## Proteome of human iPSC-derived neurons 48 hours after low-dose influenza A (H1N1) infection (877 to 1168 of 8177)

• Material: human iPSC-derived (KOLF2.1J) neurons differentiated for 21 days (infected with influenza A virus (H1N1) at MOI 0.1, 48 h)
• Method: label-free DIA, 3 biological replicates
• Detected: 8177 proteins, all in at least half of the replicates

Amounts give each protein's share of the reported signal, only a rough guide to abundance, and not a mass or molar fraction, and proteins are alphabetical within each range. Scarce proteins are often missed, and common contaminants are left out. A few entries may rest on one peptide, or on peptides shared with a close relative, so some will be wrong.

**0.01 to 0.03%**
• ABAT, 4-aminobutyrate aminotransferase, mitochondrial
• ABHD10, Palmitoyl-protein thioesterase ABHD10, mitochondrial
• ACSL3, Fatty acid CoA ligase Acsl3
• AGK, Acylglycerol kinase, mitochondrial
• AHCYL2, Adenosylhomocysteinase 3
• AIFM1, Apoptosis-inducing factor 1, mitochondrial
• AIMP2, Aminoacyl tRNA synthase complex-interacting multifunctional protein 2
• AK3, GTP:AMP phosphotransferase AK3, mitochondrial
• AKR7A2/AKR7L, Aflatoxin B1 aldehyde reductase member 2
• ALDH4A1, Delta-1-pyrroline-5-carboxylate dehydrogenase, mitochondrial
• ALDH5A1, Succinate-semialdehyde dehydrogenase, mitochondrial
• AMPD2, AMP deaminase 2
• ANKFY1, Rabankyrin-5
• AP1G1, AP-1 complex subunit gamma-1
• AP3D1, AP-3 complex subunit delta-1
• APEH, Acylamino-acid-releasing enzyme
• API5, Apoptosis inhibitor 5
• APRT, Adenine phosphoribosyltransferase
• ARPC5, Actin-related protein 2/3 complex subunit 5
• ASAH1, Acid ceramidase
• ASMTL, Probable bifunctional dTTP/UTP pyrophosphatase/methyltransferase protein
• ASNS, Asparagine synthetase [glutamine-hydrolyzing]
• ATAD1, Outer mitochondrial transmembrane helix translocase
• ATL1, Atlastin-1
• ATP2A2, Sarcoplasmic/endoplasmic reticulum calcium ATPase 2
• ATP5MJ, ATP synthase F(0) complex subunit j, mitochondrial
• ATP6V0C, V-type proton ATPase 16 kDa proteolipid subunit c
• ATP6V1D, V-type proton ATPase subunit D
• ATP6V1G2, V-type proton ATPase subunit G 2
• ATP9A, Probable phospholipid-transporting ATPase IIA
• BSG, Basigin
• BTF3L4, Transcription factor BTF3 homolog 4
• BZW1, eIF5-mimic protein 2
• CACYBP, Calcyclin-binding protein
• CAMK2G, Calcium/calmodulin-dependent protein kinase type II subunit gamma
• CAMKV, CaM kinase-like vesicle-associated protein
• CAP2, Adenylyl cyclase-associated protein 2
• CAPN1, Calpain-1 catalytic subunit
• CARHSP1, Calcium-regulated heat-stable protein 1
• CARM1, Histone-arginine methyltransferase CARM1
• CBFB, Core-binding factor subunit beta
• CBR1, Carbonyl reductase [NADPH] 1
• CBX5, Chromobox protein homolog 5
• CDH2, Cadherin-2
• CDV3, Protein CDV3 homolog
• CENPV, Centromere protein V
• CISD1, CDGSH iron-sulfur domain-containing protein 1
• CISD2, CDGSH iron-sulfur domain-containing protein 2
• CLASP1, CLIP-associating protein 1
• CLIC4, Chloride intracellular channel protein 4
• CLIP2, CAP-Gly domain-containing linker protein 2
• CNP, 2',3'-cyclic-nucleotide 3'-phosphodiesterase
• CNRIP1, CB1 cannabinoid receptor-interacting protein 1
• COMT, Catechol O-methyltransferase
• COPB2, Coatomer subunit beta'
• COPE, Coatomer subunit epsilon
• COPG2, Coatomer subunit gamma-2
• COPS2, COP9 signalosome complex subunit 2
• COPS3, COP9 signalosome complex subunit 3
• COPS4, COP9 signalosome complex subunit 4
• COPS6, COP9 signalosome complex subunit 6
• COX5B, Cytochrome c oxidase subunit 5B, mitochondrial
• CPNE3, Copine-3
• CRK, Adapter molecule crk
• CRTAC1, Cartilage acidic protein 1
• CSDE1, Cold shock domain-containing protein E1
• CSNK2A2, Casein kinase II subunit alpha'
• CSNK2B, Casein kinase II subunit beta
• CTNNB1, Catenin beta-1
• CUL2, Cullin-2
• CUL3, Cullin-3
• CYB5R1, NADH-cytochrome b5 reductase 1
• CYC1, Cytochrome c1, heme protein, mitochondrial
• DAD1, Dolichyl-diphosphooligosaccharide--protein glycosyltransferase subunit DAD1
• DBNL, Drebrin-like protein
• DCTN4, Dynactin subunit 4
• DDTL/DDT, D-dopachrome decarboxylase-like protein
• DERL1, Derlin-1
• DHCR7, 7-dehydrocholesterol reductase
• DIABLO, Diablo IAP-binding mitochondrial protein
• DIRAS1, GTP-binding protein Di-Ras1
• DLAT, Dihydrolipoyllysine-residue acetyltransferase component of pyruvate dehydrogenase complex, mitochondrial
• DNAJA1, DnaJ homolog subfamily A member 1
• DNAJA2, DnaJ homolog subfamily A member 2
• DPP3, Dipeptidyl peptidase 3
• DTD1, D-aminoacyl-tRNA deacylase 1
• DUSP3, Dual specificity protein phosphatase 3
• DYNC1I2, Cytoplasmic dynein 1 intermediate chain 2
• EEF1D, Elongation factor 1-delta
• EIF2B3, Translation initiation factor eIF2B subunit gamma
• EIF2S1, Eukaryotic translation initiation factor 2 subunit 1
• EIF2S2, Eukaryotic translation initiation factor 2 subunit 2
• EIF2S3/EIF2S3B, Eukaryotic translation initiation factor 2 subunit 3
• EIF3B, Eukaryotic translation initiation factor 3 subunit B
• EIF3E, Eukaryotic translation initiation factor 3 subunit E
• EIF3F, Eukaryotic translation initiation factor 3 subunit F
• EIF4B, Eukaryotic translation initiation factor 4B
• EIF5, Eukaryotic translation initiation factor 5
• ELAVL3, ELAV-like protein 3
• ELOB, Elongin-B
• ELOC, Elongin-C
• EML4, Echinoderm microtubule-associated protein-like 4
• ENDOD1, Endonuclease domain-containing 1 protein
• EPRS1, Bifunctional glutamate/proline--tRNA ligase
• ERC1, ELKS/Rab6-interacting/CAST family member 1
• FBXO2, F-box only protein 2
• FGF13, Fibroblast growth factor 13
• FIS1, Mitochondrial fission 1 protein
• FSD1, Fibronectin type III and SPRY domain-containing protein 1
• FXR1, RNA-binding protein FXR1
• G3BP2, Ras GTPase-activating protein-binding protein 2
• GAP43, Neuromodulin
• GATD3, Glutamine amidotransferase-like class 1 domain-containing protein 3, mitochondrial
• GDPD1, Lysophospholipase D GDPD1
• GLS, Glutaminase kidney isoform, mitochondrial
• GNAI3, Guanine nucleotide-binding protein G(i) subunit alpha-3
• GNL1, Guanine nucleotide-binding protein-like 1
• GNPDA1/GNPDA2, Glucosamine-6-phosphate deaminase 1
• GPD2, Glycerol-3-phosphate dehydrogenase, mitochondrial
• GPS1, COP9 signalosome complex subunit 1
• GPX1, Glutathione peroxidase 1
• GPX4, Phospholipid hydroperoxide glutathione peroxidase GPX4
• GRHPR, Glyoxylate reductase/hydroxypyruvate reductase
• GSS, Glutathione synthetase
• GSTM2/GSTM4/GSTM1, Glutathione S-transferase Mu 2
• HADHB, Trifunctional enzyme subunit beta, mitochondrial
• HDAC2, Histone deacetylase 2
• HIP1, Huntingtin-interacting protein 1
• HM13, Signal peptide peptidase
• HNRNPLL, Heterogeneous nuclear ribonucleoprotein L-like
• HNRNPUL1, Heterogeneous nuclear ribonucleoprotein U-like protein 1
• HPRT1, Hypoxanthine-guanine phosphoribosyltransferase
• HUWE1, E3 ubiquitin-protein ligase HUWE1
• IARS2, Isoleucine--tRNA ligase, mitochondrial
• INS/INS-IGF2, Insulin
• IPO9, Importin-9
• IRGQ, Immunity-related GTPase family Q protein
• ISOC1, Isochorismatase domain-containing protein 1
• KIDINS220, Kinase D-interacting substrate of 220 kDa
• KIF21A, Kinesin-like protein KIF21A
• KPNA2, Importin subunit alpha-1
• KPNA6, Importin subunit alpha-7
• LAMP1, Lysosome-associated membrane glycoprotein 1
• LAMP2, Lysosome-associated membrane glycoprotein 2
• LANCL1, Glutathione S-transferase LANCL1
• LARP1, La-related protein 1
• LARS1, Leucine--tRNA ligase, cytoplasmic
• LCMT1, Leucine carboxyl methyltransferase 1
• LETM1, Mitochondrial proton/calcium exchanger protein
• LMNB2, Lamin-B2
• LNPK, Endoplasmic reticulum junction formation protein lunapark
• LONP1, Lon protease homolog, mitochondrial
• LRRC40, Leucine-rich repeat-containing protein 40
• LSS, Lanosterol synthase
• LYPLA1, Acyl-protein thioesterase 1
• LYPLA2, Acyl-protein thioesterase 2
• MAGOH/MAGOHB, Protein mago nashi homolog
• MAP1A, Microtubule-associated protein 1A
• MAP1S, Microtubule-associated protein 1S
• MARK2, Serine/threonine-protein kinase MARK2
• MESD, LRP chaperone MESD
• MPZL1, Myelin protein zero-like protein 1
• MTDH, Protein LYRIC
• MTHFD1, C-1-tetrahydrofolate synthase, cytoplasmic
• MTPN, Myotrophin
• MVD, Diphosphomevalonate decarboxylase
• MYG1, MYG1 exonuclease
• MYO18A, Unconventional myosin-XVIIIa
• MYO1B, Unconventional myosin-Ib
• MYO3B, Myosin-IIIb
• NAMPT, Nicotinamide phosphoribosyltransferase
• NAP1L4, Nucleosome assembly protein 1-like 4
• NAPA, Alpha-soluble NSF attachment protein
• NAXE, NAD(P)H-hydrate epimerase
• NDUFB6, NADH dehydrogenase [ubiquinone] 1 beta subcomplex subunit 6
• NDUFS4, NADH dehydrogenase [ubiquinone] iron-sulfur protein 4, mitochondrial
• NDUFV1, NADH dehydrogenase [ubiquinone] flavoprotein 1, mitochondrial
• NFASC, Neurofascin
• NMT1, Glycylpeptide N-tetradecanoyltransferase 1
• NT5C2, Cytosolic purine 5'-nucleotidase
• NUDC, Nuclear migration protein nudC
• OCIAD2, OCIA domain-containing protein 2
• P2RX3, P2X purinoceptor 3
• PABPN1/PABPN1L, Polyadenylate-binding protein 2
• PACS1, Phosphofurin acidic cluster sorting protein 1
• PCBP3, Poly(rC)-binding protein 3
• PCYOX1L, Prenylcysteine oxidase 1-like
• PDCD6IP, Programmed cell death 6-interacting protein
• PDE6D, Retinal rod rhodopsin-sensitive cGMP 3',5'-cyclic phosphodiesterase subunit delta
• PDXP, Chronophin
• PFKP, ATP-dependent 6-phosphofructokinase, platelet type
• PGRMC1, Membrane-associated progesterone receptor component 1
• PHYHIPL, Phytanoyl-CoA hydroxylase-interacting protein-like
• PIP4K2B, Phosphatidylinositol 5-phosphate 4-kinase type-2 beta
• PITHD1, PITH domain-containing protein 1
• PLBD2, Putative phospholipase B-like 2
• PLCL1, Inactive phospholipase C-like protein 1
• PLCXD3, PI-PLC X domain-containing protein 3
• PLPPR3, Phospholipid phosphatase-related protein type 3
• PLXNA1/PLXNA2, Plexin-A1
• PNP, Purine nucleoside phosphorylase
• POR, NADPH--cytochrome P450 reductase
• POTEI/POTEJ/POTEF/…, POTE ankyrin domain family member I
• PPAT, Amidophosphoribosyltransferase
• PPFIA3, Liprin-alpha-3
• PPP2R5B, Serine/threonine-protein phosphatase 2A 56 kDa regulatory subunit beta isoform
• PPP2R5E, Serine/threonine-protein phosphatase 2A 56 kDa regulatory subunit epsilon isoform
• PPP3CA, Protein phosphatase 3 catalytic subunit alpha
• PRKACG, cAMP-dependent protein kinase catalytic subunit gamma
• PRKCE, Protein kinase C epsilon type
• PRKCSH, Glucosidase 2 subunit beta
• PRPF19, Pre-mRNA-processing factor 19
• PSMD4, 26S proteasome non-ATPase regulatory subunit 4
• PSMD7, 26S proteasome non-ATPase regulatory subunit 7
• PSPC1, Paraspeckle component 1
• PTPRS, Receptor-type tyrosine-protein phosphatase S
• QARS1, Glutamine--tRNA ligase
• RAB2B, Ras-related protein Rab-2B
• RAB3B, Ras-related protein Rab-3B
• RAB5A, Ras-related protein Rab-5A
• RAB8A/RAB8B, Ras-related protein Rab-8A
• RABGAP1, Rab GTPase-activating protein 1
• RAP2C/RAP2B/RAP2A, Ras-related protein Rap-2c
• RBM39, RNA-binding protein 39
• RBM8A, RNA-binding protein 8A
• REEP1, Receptor expression-enhancing protein 1
• RHEB, GTP-binding protein Rheb
• RIMS1, Regulating synaptic membrane exocytosis protein 1
• RPL19, Large ribosomal subunit protein eL19
• RPS21, Small ribosomal subunit protein eS21
• RPS29, Small ribosomal subunit protein uS14
• RPS6KA3, Ribosomal protein S6 kinase alpha-3
• SAP18, Histone deacetylase complex subunit SAP18
• SAR1A, Small COPII coat GTPase SAR1A
• SARM1, NAD(+) hydrolase SARM1
• SARNP, SAP domain-containing ribonucleoprotein
• SCAMP5, Secretory carrier-associated membrane protein 5
• SDCBP, Syntenin-1
• SDHA, Succinate dehydrogenase [ubiquinone] flavoprotein subunit, mitochondrial
• SDHB, Succinate dehydrogenase [ubiquinone] iron-sulfur subunit, mitochondrial
• SEC11A, Signal peptidase complex catalytic subunit SEC11A
• SEC23A, Protein transport protein Sec23A
• SEC31A, Protein transport protein Sec31A
• SERPINH1, Serpin H1
• SF3B1, Splicing factor 3B subunit 1
• SH3BGRL2, SH3 domain-binding glutamic acid-rich-like protein 2
• SH3BGRL3, SH3 domain-binding glutamic acid-rich-like protein 3
• SH3GLB1, Endophilin-B1
• SHTN1, Shootin-1
• SLC17A6, Vesicular glutamate transporter 2
• SLC7A5, Large neutral amino acids transporter small subunit 1
• SMAP1, Stromal membrane-associated protein 1
• SNAP25, Synaptosomal-associated protein 25
• SNU13, NHP2-like protein 1
• SNX4, Sorting nexin-4
• SOD2, Superoxide dismutase [Mn], mitochondrial
• SRCIN1, SRC kinase signaling inhibitor 1
• SRSF10, Serine/arginine-rich splicing factor 10
• SRSF11, Serine/arginine-rich splicing factor 11
• SRSF9, Serine/arginine-rich splicing factor 9
• SSRP1, FACT complex subunit SSRP1
• SUCLG1, Succinate--CoA ligase [ADP/GDP-forming] subunit alpha, mitochondrial
• SUGP2, SURP and G-patch domain-containing protein 2
• SUGT1, Protein SGT1 homolog
• SUMO4/SUMO2/SUMO3, Small ubiquitin-related modifier 4
• SYT7, Synaptotagmin-7
• TFAM, Transcription factor A, mitochondrial
• TFG, Protein TFG
• TIMM44, Mitochondrial import inner membrane translocase subunit TIM44
• TIPRL, TIP41-like protein
• TMED2, Transmembrane emp24 domain-containing protein 2
• TMEM11, Transmembrane protein 11, mitochondrial
• TMEM33, Transmembrane protein 33
• TMSB10, Thymosin beta-10
• TNPO2, Transportin-2
• TOLLIP, Toll-interacting protein
• TP53BP1, TP53-binding protein 1
• TPM4, Tropomyosin alpha-4 chain
• TRIO, Triple functional domain protein
• TWF1, Twinfilin-1
• UFD1, Ubiquitin recognition factor in ER-associated degradation protein 1
• UGGT1, UDP-glucose:glycoprotein glucosyltransferase 1
• USO1, General vesicular transport factor p115
• USP7, Ubiquitin carboxyl-terminal hydrolase 7
• USP9Y/USP9X, Ubiquitin carboxyl-terminal hydrolase 9Y
• VKORC1L1, Vitamin K epoxide reductase complex subunit 1-like protein 1
• VPS29, Vacuolar protein sorting-associated protein 29
• WBP2, WW domain-binding protein 2
• WDR37, WD repeat-containing protein 37
• WDR77, Methylosome protein WDR77
• WDR82, WD repeat-containing protein 82
• YBX1/YBX3/YBX2, Y-box-binding protein 1